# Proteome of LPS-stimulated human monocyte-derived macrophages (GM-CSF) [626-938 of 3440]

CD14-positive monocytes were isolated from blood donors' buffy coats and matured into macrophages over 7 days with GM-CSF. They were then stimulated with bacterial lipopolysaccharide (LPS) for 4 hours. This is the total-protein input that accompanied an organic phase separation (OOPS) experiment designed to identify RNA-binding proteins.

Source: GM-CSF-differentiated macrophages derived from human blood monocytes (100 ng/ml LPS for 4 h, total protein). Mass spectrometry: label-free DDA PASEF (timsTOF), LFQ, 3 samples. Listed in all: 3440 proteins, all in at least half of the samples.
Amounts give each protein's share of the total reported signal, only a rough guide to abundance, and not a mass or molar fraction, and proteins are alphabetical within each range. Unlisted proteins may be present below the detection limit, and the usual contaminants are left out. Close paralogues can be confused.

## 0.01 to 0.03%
ABHD14B Putative protein-lysine deacylase ABHD14B
ABI1 Abl interactor 1
ACADM Medium-chain specific acyl-CoA dehydrogenase, mitochondrial
ACADVL Very long-chain specific acyl-CoA dehydrogenase, mitochondrial
ACAT1 Acetyl-CoA acetyltransferase, mitochondrial
ACO1 Cytoplasmic aconitate hydratase
ACOT1 Acyl-coenzyme A thioesterase 1
ACSL3 Fatty acid CoA ligase Acsl3
ADGRE5 Adhesion G protein-coupled receptor E5
ADK Adenosine kinase
ADPGK ADP-dependent glucokinase
AGPS Alkyldihydroxyacetonephosphate synthase, peroxisomal
AGTRAP Type-1 angiotensin II receptor-associated protein
AHCYL1 S-adenosylhomocysteine hydrolase-like protein 1
AIFM1 Apoptosis-inducing factor 1, mitochondrial
AIMP1 Aminoacyl tRNA synthase complex-interacting multifunctional protein 1
AKR7A2 Aflatoxin B1 aldehyde reductase member 2
ALDH9A1 4-trimethylaminobutyraldehyde dehydrogenase
ALYREF THO complex subunit 4
ANP32B Acidic leucine-rich nuclear phosphoprotein 32 family member B
ANPEP Aminopeptidase N
ANXA7 Annexin A7
AP2A1 AP-2 complex subunit alpha-1
AP2M1 AP-2 complex subunit mu
APEX1 DNA repair nuclease/redox regulator APEX1
APMAP Adipocyte plasma membrane-associated protein
ARF6 ADP-ribosylation factor 6
ARHGAP1 Rho GTPase-activating protein 1
ARL6IP5 PRA1 family protein 3
ARRB1 Beta-arrestin-1
ATG3 Ubiquitin-like-conjugating enzyme ATG3
ATP5F1C ATP synthase F(1) complex subunit gamma, mitochondrial
ATP5F1D ATP synthase F(1) complex subunit delta, mitochondrial
ATP6V1C1 V-type proton ATPase subunit C 1
BLVRA Biliverdin reductase A
BTF3 Transcription factor BTF3
BTF3L4 Transcription factor BTF3 homolog 4
C11orf54 Ester hydrolase C11orf54
CALU Calumenin
CAND1 Cullin-associated NEDD8-dissociated protein 1
CAPN1 Calpain-1 catalytic subunit
CAST Calpastatin
CCL3/CCL3L1 C-C motif chemokine 3
CD44 CD44 antigen
CDK5 Cyclin-dependent kinase 5
CERT1 Ceramide transfer protein
CHCHD3 MICOS complex subunit MIC19
CHMP4B Charged multivesicular body protein 4b
CHP1 Calcineurin B homologous protein 1
CKAP4 Cytoskeleton-associated protein 4
CLTA Clathrin light chain A
CMPK1 UMP-CMP kinase
CNBP CCHC-type zinc finger nucleic acid binding protein
CNN2 Calponin-2
CNPY3 Protein canopy homolog 3
COPB1 Coatomer subunit beta
COPE Coatomer subunit epsilon
CORO7 Coronin-7
COX5B Cytochrome c oxidase subunit 5B, mitochondrial
COX6A1 Cytochrome c oxidase subunit 6A1, mitochondrial
COX6C Cytochrome c oxidase subunit 6C
CSF1 Macrophage colony-stimulating factor 1
CSK Tyrosine-protein kinase CSK
CSRP1 Cysteine and glycine-rich protein 1
CTSH Pro-cathepsin H
CUTA Protein CutA
CUX1 Protein CASP
CYB5B Cytochrome b5 type B
CYCS Cytochrome c
CYFIP1 Cytoplasmic FMR1-interacting protein 1
DARS1 Aspartate--tRNA ligase, cytoplasmic
DDAH2 Putative hydrolase DDAH2
DDX17 Probable ATP-dependent RNA helicase DDX17
DDX19A ATP-dependent RNA helicase DDX19A
DIAPH1 Protein diaphanous homolog 1
DLD Dihydrolipoyl dehydrogenase, mitochondrial
DLST Dihydrolipoyllysine-residue succinyltransferase component of 2-oxoglutarate dehydrogenase complex, mitochondrial
DNAJB11 DnaJ homolog subfamily B member 11
DNM2 Dynamin-2
DPP3 Dipeptidyl peptidase 3
DUSP3 Dual specificity protein phosphatase 3
EEA1 Early endosome antigen 1
EHD1 EH domain-containing protein 1
EIF2S1 Eukaryotic translation initiation factor 2 subunit 1
EIF2S3/EIF2S3B Eukaryotic translation initiation factor 2 subunit 3
EIF3C/EIF3CL Eukaryotic translation initiation factor 3 subunit C
EIF3G Eukaryotic translation initiation factor 3 subunit G
EIF3I Eukaryotic translation initiation factor 3 subunit I
EIF3L Eukaryotic translation initiation factor 3 subunit L
EIF3M Eukaryotic translation initiation factor 3 subunit M
EIF4G1 Eukaryotic translation initiation factor 4 gamma 1
EIF4H Eukaryotic translation initiation factor 4H
EIF5 Eukaryotic translation initiation factor 5
EIF6 Eukaryotic translation initiation factor 6
ELOB Elongin-B
ENO2 Gamma-enolase
ERAP1 Endoplasmic reticulum aminopeptidase 1
ERO1A ERO1-like protein alpha
ERP44 Endoplasmic reticulum resident protein 44
ETF1 Eukaryotic peptide chain release factor subunit 1
ETFA Electron transfer flavoprotein subunit alpha, mitochondrial
ETFB Electron transfer flavoprotein subunit beta
FABP3 Fatty acid-binding protein, heart
FAHD1 Oxaloacetate tautomerase FAHD1, mitochondrial
FGR Tyrosine-protein kinase Fgr
FKBP2 Peptidyl-prolyl cis-trans isomerase FKBP2
FKBP3 Peptidyl-prolyl cis-trans isomerase FKBP3
FKBP4 Peptidyl-prolyl cis-trans isomerase FKBP4
FKBP5 Peptidyl-prolyl cis-trans isomerase FKBP5
FKBP8 Peptidyl-prolyl cis-trans isomerase FKBP8
FLII Protein flightless-1 homolog
FLNB Filamin-B
FSCN1 Fascin
FUCA1 Tissue alpha-L-fucosidase
FUS RNA-binding protein FUS
G3BP1 Ras GTPase-activating protein-binding protein 1
GALE UDP-glucose 4-epimerase
GALK1 Galactokinase
GARS1 Glycine--tRNA ligase
GATD3 Glutamine amidotransferase-like class 1 domain-containing protein 3, mitochondrial
GCHFR GTP cyclohydrolase 1 feedback regulatory protein
GDI1 Rab GDP dissociation inhibitor alpha
GET3 ATPase GET3
GLA Alpha-galactosidase A
GLS Glutaminase kidney isoform, mitochondrial
GMFB Glia maturation factor beta
GNPDA1 Glucosamine-6-phosphate deaminase 1
GOT1 Aspartate aminotransferase, cytoplasmic
GOT2 Aspartate aminotransferase, mitochondrial
GPD2 Glycerol-3-phosphate dehydrogenase, mitochondrial
GSS Glutathione synthetase
H1-10 Histone H1.10
HCK Tyrosine-protein kinase HCK
HDGF Hepatoma-derived growth factor
HEBP1 Heme-binding protein 1
HIBADH 3-hydroxyisobutyrate dehydrogenase, mitochondrial
HLA-DQB1 HLA class II histocompatibility antigen, DQ beta 1 chain
HNRNPAB Heterogeneous nuclear ribonucleoprotein A/B
HNRNPC Heterogeneous nuclear ribonucleoproteins C1/C2
HNRNPM Heterogeneous nuclear ribonucleoprotein M
HNRNPR Heterogeneous nuclear ribonucleoprotein R
HNRNPUL2 Heterogeneous nuclear ribonucleoprotein U-like protein 2
HSD17B12 Very-long-chain 3-oxoacyl-CoA reductase
HVCN1 Voltage-gated hydrogen channel 1
IARS1 Isoleucine--tRNA ligase, cytoplasmic
IDH3B Isocitrate dehydrogenase [NAD] subunit beta, mitochondrial
IDI1 Isopentenyl-diphosphate Delta-isomerase 1
IFI35 Interferon-induced 35 kDa protein
ILF2 Interleukin enhancer-binding factor 2
ILK Scaffold protein ILK
IMPDH2 Inosine-5'-monophosphate dehydrogenase 2
IQGAP2 Ras GTPase-activating-like protein IQGAP2
KCNAB2 Voltage-gated potassium channel subunit beta-2
KIF5B Kinesin-1 heavy chain
LACTB Serine beta-lactamase-like protein LACTB, mitochondrial
LAMTOR3 Ragulator complex protein LAMTOR3
LAMTOR5 Ragulator complex protein LAMTOR5
LIPA Lysosomal acid lipase/cholesteryl ester hydrolase
LPCAT2 Lysophosphatidylcholine acyltransferase 2
LPXN Leupaxin
LRRFIP1 Leucine-rich repeat flightless-interacting protein 1
MANF Mesencephalic astrocyte-derived neurotrophic factor
MAP2K1 Dual specificity mitogen-activated protein kinase kinase 1
MAP4 Microtubule-associated protein 4
MARCKS Myristoylated alanine-rich C-kinase substrate
MAT2A S-adenosylmethionine synthase isoform type-2
MATR3 Matrin-3
MT-CO2 Cytochrome c oxidase subunit 2
MTAP S-methyl-5'-thioadenosine phosphorylase
MTCH2 Mitochondrial carrier homolog 2
MTHFD2 Bifunctional methylenetetrahydrofolate dehydrogenase/cyclohydrolase, mitochondrial
NAMPT Nicotinamide phosphoribosyltransferase
NAPA Alpha-soluble NSF attachment protein
NCF1/NCF1B/NCF1C Neutrophil cytosol factor 1
NDUFA8 NADH dehydrogenase [ubiquinone] 1 alpha subcomplex subunit 8
NDUFB9 NADH dehydrogenase [ubiquinone] 1 beta subcomplex subunit 9
NECAP2 Adaptin ear-binding coat-associated protein 2
NEDD8 Ubiquitin-like protein NEDD8
NHERF1 Na(+)/H(+) exchange regulatory cofactor NHE-RF1
NNT NAD(P) transhydrogenase, mitochondrial
NOMO2/NOMO3 BOS complex subunit NOMO2
NPEPPS Puromycin-sensitive aminopeptidase
NSDHL Sterol-4-alpha-carboxylate 3-dehydrogenase, decarboxylating
NSF Vesicle-fusing ATPase
NUDT5 ADP-sugar pyrophosphatase
OCIAD1 OCIA domain-containing protein 1
OLA1 Obg-like ATPase 1
OPA1 Dynamin-like GTPase OPA1, mitochondrial
OSBPL11 Oxysterol-binding protein-related protein 11
OSBPL1A Oxysterol-binding protein-related protein 1
OTUB1 Ubiquitin thioesterase OTUB1
PA2G4 Proliferation-associated protein 2G4
PACSIN2 Protein kinase C and casein kinase substrate in neurons protein 2
PAFAH1B1 Platelet-activating factor acetylhydrolase IB subunit beta
PDCD6IP Programmed cell death 6-interacting protein
PDLIM5 PDZ and LIM domain protein 5
PEA15 Astrocytic phosphoprotein PEA-15
PGM2 Phosphopentomutase
PHB1 Prohibitin 1
PI4K2A Phosphatidylinositol 4-kinase type 2-alpha
PLAA Phospholipase A-2-activating protein
PLIN2 Perilipin-2
PLOD3 Multifunctional procollagen lysine hydroxylase and glycosyltransferase LH3
PLPBP Pyridoxal phosphate homeostasis protein
POR NADPH--cytochrome P450 reductase
PPP1R7 Protein phosphatase 1 regulatory subunit 7
PPP2R2A Serine/threonine-protein phosphatase 2A 55 kDa regulatory subunit B alpha isoform
PRCP Lysosomal Pro-X carboxypeptidase
PRDX2 Peroxiredoxin-2
PREP Prolyl endopeptidase
PRKACA cAMP-dependent protein kinase catalytic subunit alpha
PRKCD Protein kinase C delta type
PRKDC DNA-dependent protein kinase catalytic subunit
PSMB2 Proteasome subunit beta type-2
PSMC1 26S proteasome regulatory subunit 4
PSMC3 26S proteasome regulatory subunit 6A
PSMC5 26S proteasome regulatory subunit 8
PSMC6 26S proteasome regulatory subunit 10B
PSMD11 26S proteasome non-ATPase regulatory subunit 11
PSMD2 26S proteasome non-ATPase regulatory subunit 2
PSMD3 26S proteasome non-ATPase regulatory subunit 3
PSMD6 26S proteasome non-ATPase regulatory subunit 6
PTPRE Receptor-type tyrosine-protein phosphatase epsilon
PYGB Glycogen phosphorylase, brain form
QARS1 Glutamine--tRNA ligase
RAB18 Ras-related protein Rab-18
RAB2A Ras-related protein Rab-2A
RAB8A Ras-related protein Rab-8A
RAB8B Ras-related protein Rab-8B
RAC1/RAC3 Ras-related C3 botulinum toxin substrate 1
RALB Ras-related protein Ral-B
RALY RNA-binding protein Raly
RANGAP1 Ran GTPase-activating protein 1
RAP1A Ras-related protein Rap-1A
RBBP4 Histone-binding protein RBBP4
RBMX RNA-binding motif protein, X chromosome
RBPJ Recombining binding protein suppressor of hairless
RCC2 Protein RCC2
RPA3 Replication protein A 14 kDa subunit
RPE Ribulose-phosphate 3-epimerase
RPL18A Large ribosomal subunit protein eL20
RPL35A Large ribosomal subunit protein eL33
RPL36 Large ribosomal subunit protein eL36
RPS6KA1 Ribosomal protein S6 kinase alpha-1
RPS9 Small ribosomal subunit protein uS4
RSU1 Ras suppressor protein 1
RTCA RNA 3'-terminal phosphate cyclase
SCAMP2 Secretory carrier-associated membrane protein 2
SCFD1 Sec1 family domain-containing protein 1
SCPEP1 Retinoid-inducible serine carboxypeptidase
SDSL Serine dehydratase-like
SEC11A/SEC11B Signal peptidase complex catalytic subunit SEC11A
SEC23B Protein transport protein Sec23B
SEPTIN11 Septin-11
SERPINB6 Serpin B6
SFPQ Splicing factor, proline- and glutamine-rich
SHMT2 Serine hydroxymethyltransferase, mitochondrial
SKAP2 Src kinase-associated phosphoprotein 2
SLC1A5 Neutral amino acid transporter B(0)
SLC25A24 Mitochondrial adenyl nucleotide antiporter SLC25A24
SLC3A2 Amino acid transporter heavy chain SLC3A2
SNAP23 Synaptosomal-associated protein 23
SNRPD1 Small nuclear ribonucleoprotein Sm D1
SNRPD2 Small nuclear ribonucleoprotein Sm D2
SNRPE Small nuclear ribonucleoprotein E
SNX1 Sorting nexin-1
SNX2 Sorting nexin-2
SNX24 Sorting nexin-24
SNX3 Sorting nexin-3
SPCS2 Signal peptidase complex subunit 2
SRP14 Signal recognition particle 14 kDa protein
SRP54 Signal recognition particle subunit SRP54
SRP9 Signal recognition particle 9 kDa protein
SRSF3 Serine/arginine-rich splicing factor 3
SSR4 Translocon-associated protein subunit delta
STING1 Stimulator of interferon genes protein
STOM Stomatin
SUMO2 Small ubiquitin-related modifier 2
SYK Tyrosine-protein kinase SYK
TAP1 Antigen peptide transporter 1
TARS1 Threonine--tRNA ligase 1, cytoplasmic
TBXAS1 Thromboxane-A synthase
TECR Very-long-chain enoyl-CoA reductase
TIGAR Fructose-2,6-bisphosphatase TIGAR
TMED9 Transmembrane emp24 domain-containing protein 9
TMPO Lamina-associated polypeptide 2, isoforms beta/gamma
TNS3 Tensin-3
TOM1 Target of Myb1 membrane trafficking protein
TOMM40 Mitochondrial import receptor subunit TOM40 homolog
TSPO Translocator protein
TTLL12 Tubulin--tyrosine ligase-like protein 12
TUBA1C Tubulin alpha-1C chain
TXNDC5 Thioredoxin domain-containing protein 5
TXNRD2 Thioredoxin reductase 2, mitochondrial
TYROBP TYRO protein tyrosine kinase-binding protein
UBE2D2/UBE2D3 Ubiquitin-conjugating enzyme E2 D2
UBE2K Ubiquitin-conjugating enzyme E2 K
UBE2L6 Ubiquitin/ISG15-conjugating enzyme E2 L6
UBE2V1 Ubiquitin-conjugating enzyme E2 variant 1
UBR1 E3 ubiquitin-protein ligase UBR1
UCHL3 Ubiquitin carboxyl-terminal hydrolase isozyme L3
UFM1 Ubiquitin-fold modifier 1
UGGT1 UDP-glucose:glycoprotein glucosyltransferase 1
UPP1 Uridine phosphorylase 1
UQCRB Cytochrome b-c1 complex subunit 7
USO1 General vesicular transport factor p115
USP14 Ubiquitin carboxyl-terminal hydrolase 14
USP15 Ubiquitin carboxyl-terminal hydrolase 15
VARS1 Valine--tRNA ligase
VDAC3 Non-selective voltage-gated ion channel VDAC3
VWA5A von Willebrand factor A domain-containing protein 5A
WASF2 Actin-binding protein WASF2
XPO1 Exportin-1